# Mus musculus Arb2a – Cotranscriptional regulator ARB2A

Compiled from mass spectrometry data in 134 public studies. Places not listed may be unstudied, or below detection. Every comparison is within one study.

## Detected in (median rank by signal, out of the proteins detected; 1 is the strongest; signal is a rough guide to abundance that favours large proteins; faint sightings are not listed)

astrocytes [rank 580 of 6200 (1 study)]
nucleus pulposus [rank 1600 of 4300 (1 study)]
MIN6 cells [rank 2300 of 8300 (1 study)]
E0771 cells [rank 2300 of 6000 (1 study)]
microglia [rank 2600 of 7000 (5 studies, 490 to 4400)]
spinal cord macrophages [rank 3000 of 8400 (1 study)]
glomeruli [rank 3300 of 9700 (1 study)]
inhibitory forebrain neurons [rank 2100 of 3800 (1 study)]
NIH-3T3 cells [rank 2900 of 6800 (1 study)]
hepatoma cells [rank 3300 of 8600 (1 study)]
round spermatids [rank 3200 of 7000 (1 study)]
γδT17 cells [rank 2900 of 6100 (1 study)]
activated B cells [rank 3400 of 7800 (2 studies, 3400 to 3500)]
podocytes [rank 3400 of 7400 (1 study)]
IMG microglial cells [rank 3600 of 7700 (2 studies, 3300 to 3900)]
forebrain excitatory neurons [rank 2800 of 4700 (1 study)]
Th17 cells [rank 3200 of 6000 (1 study)]
pancreatic islets [rank 3900 of 8400 (3 studies, 3400 to 4400)]
CD4+ T cells [rank 3600 of 7100 (5 studies, 3200 to 5000)]
spermatocytes [rank 3500 of 7000 (1 study)]
naive CD8+ T cells [rank 2900 of 4700 (2 studies, 2500 to 3300)]
activated CD4+ T cells [rank 2900 of 4400 (1 study)]
mast cells [rank 3500 of 6600 (1 study)]
CD8+ T cells [rank 3600 of 6800 (9 studies, middle half 3300 to 3900)]
cortical neurons [rank 3200 of 5500 (3 studies, 3200 to 4500)]
neuroblastoma tumor [rank 4000 of 8200 (2 studies, 3200 to 4700)]
B cells [rank 3400 of 6000 (1 study)]
thymus [rank 3900 of 7900 (2 studies, 3500 to 4400)]
embryonic fibroblasts [rank 3900 of 7700 (7 studies, 3100 to 4600)]
forebrain [rank 3900 of 7600 (1 study)]
natural killer cells [rank 3100 of 4600 (1 study)]
pluripotent stem cells [rank 3800 of 7000 (1 study)]
bone marrow-derived macrophages [rank 3700 of 6400 (4 studies, 3200 to 5000)]
kidney glomerulus [rank 4300 of 8800 (1 study)]
spermatogonia [rank 3900 of 7300 (1 study)]
immortalized bone marrow-derived macrophages [rank 3700 of 6300 (1 study)]
C2C12 cells [rank 4000 of 7200 (1 study)]
tenocytes [rank 3700 of 6200 (1 study)]
splenic red pulp macrophages [rank 3800 of 6400 (1 study)]
ovary [rank 4200 of 7900 (1 study)]
muscle stem cells [rank 3700 of 5900 (2 studies, 3200 to 4100)]
peritoneal macrophages [rank 4000 of 6800 (1 study)]
bone marrow [rank 4200 of 7600 (2 studies, 4100 to 4400)]
lymph node T cells [rank 4100 of 7000 (1 study)]
cultured microglia [rank 4100 of 7000 (1 study)]
MEF cells [rank 3500 of 5100 (1 study)]
blood myeloid cells [rank 3800 of 6000 (1 study)]
hippocampus [rank 4300 of 7700 (3 studies, 3900 to 4900)]
Ba/F3 cells [rank 3800 of 5700 (1 study)]
spleen [rank 4500 of 8200 (6 studies, 3800 to 5000)]
liver sinusoidal endothelial cells [rank 4000 of 6500 (1 study)]
retina [rank 4200 of 6900 (2 studies, 3600 to 4800)]
Th2 cells [rank 4400 of 7200 (1 study)]
glomerulus [rank 4100 of 6300 (3 studies, 1000 to 5300)]
thoracic aorta [rank 4600 of 7900 (1 study)]
lung [rank 4500 of 7400 (8 studies, middle half 4000 to 5000)]
testis [rank 4800 of 8400 (3 studies, 4600 to 5100)]
BV-2 cells [rank 4400 of 7100 (2 studies, 4100 to 4700)]
T cells [rank 4300 of 6800 (2 studies, 4100 to 4600)]
intestinal epithelial cells [rank 4500 of 7300 (1 study)]
embryo head [rank 4600 of 7400 (1 study)]
spinal cord stem cell cultures [rank 4700 of 7700 (1 study)]
MutuDC cells [rank 4300 of 6400 (1 study)]
gonadal white adipocytes [rank 4700 of 7600 (1 study)]
hematopoietic progenitor cells [rank 4400 of 6600 (1 study)]
adipose tissue [rank 4500 of 6500 (1 study)]
cytotoxic T cells [rank 4500 of 6600 (1 study)]
gonadal adipose tissue [rank 4500 of 6400 (1 study)]
large intestine [rank 4800 of 7300 (1 study)]
liver [rank 5100 of 8300 (4 studies, 4600 to 5400)]
brain [rank 5300 of 8900 (4 studies, 4600 to 5400)]
small intestine [rank 4700 of 6900 (1 study)]
kidney [rank 4900 of 7400 (4 studies, 3500 to 5600)]
stomach [rank 5000 of 7700 (2 studies, 4700 to 5300)]
colon epithelial cells [rank 5000 of 7700 (1 study)]
striatum [rank 5400 of 8800 (1 study)]
intestine [rank 5200 of 8000 (1 study)]
colon [rank 5700 of 9400 (2 studies, 5300 to 6100)]
cerebral cortex [rank 5000 of 7200 (3 studies, 3900 to 5700)]
fibroblasts [rank 5300 of 7900 (1 study)]
blood progenitor cells [rank 5600 of 8300 (1 study)]

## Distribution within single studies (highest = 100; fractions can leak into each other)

microglia 100, cultured microglia 26, BV-2 cells 21
fractions of neural stem cells: nucleus 100, cytosol 62, whole 40

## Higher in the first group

immortalized mouse embryonic fibroblasts | Clpp knockout vs control, both with non-targeting siRNA | quantified only in CLPP KO (n=3)
immortalized bone-marrow-derived macrophages from mice | Pam3CSK4 (100 ng/mL, 6 h) vs untreated | 3.4× (n=3)
immortalized bone-marrow-derived macrophages from mice | Pam3CSK4 priming then transfected Kdo2-lipid A vs untreated | 3.2× (n=3)
immortalized mouse macrophages with CRISPR MARCKS knockout | LPS (24 h) vs untreated, in MARCKS knockout cells | 2.7× (n=3)
cytoplasmic fraction of livers from 3-month-old C57BL/6 mice | hepatocyte-specific Atg7 knockout vs control | 4.1×
quiescent primary lung fibroblasts from mice, grown to confluence in culture | 32 °C vs 37 °C, both in 350 mOsm/l medium | 1.4× (n=2)

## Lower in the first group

B cells purified from lymph nodes of adult C57BL/6 mice | anti-CD40 (40 h) vs naive | 1.8× (n=3)
B cells purified from lymph nodes of adult C57BL/6 mice | anti-IgM + anti-CD40 (40 h) vs naive | 1.8× (n=3)
B cells purified from lymph nodes of adult C57BL/6 mice | anti-IgM + anti-CD40 + IL-4 (40 h) vs naive | 1.8× (n=3)
B cells purified from lymph nodes of adult C57BL/6 mice | anti-IgM + IL-4 (40 h) vs naive | 1.8× (n=3)
CD8 T cells from spleen of mice | Ant2 knockout vs wild type | quantified only in Wild type (n=5)
mouse Hepa1-6 hepatoma cells | 6-AN/Cys@ZIF-8 (24 h) vs untreated | 1.8× (n=4)
kidney of C57BL/6J mice | 4 weeks vs 1 week of age | 4.5× (n=10)
mouse MBEC4 brain microvascular endothelial cells | low arginine vs normal arginine medium, both with DMSO | 1.7× (n=3)
mouse MBEC4 brain microvascular endothelial cells | low arginine vs normal arginine medium, both with GCN2iB | 1.5× (n=3)
pancreatic islets of female mice | beta-cell Vps41 knockout vs floxed control | 1.8× (n=3)

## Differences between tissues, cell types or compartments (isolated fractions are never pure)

mouse neural stem cells | nucleus vs whole cell input | 2.4× higher (n=4)
mouse neural stem cells | nucleus vs cytosol | 1.6× higher (n=4)
Mus musculus | pDC vs cDC2 | 1.6× higher (n=4)
Mus musculus | outer nuclear layer vs photoreceptor segments, in control mice | 2.4× lower (n=6)

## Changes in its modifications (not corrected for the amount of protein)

S400 phosphorylation (Q3TNH5): mouse Ba/F3 pro-B cells expressing JAK2 | JAK2 V617F vs wild-type JAK2, both untreated | quantified only in V617F untreated (n=4)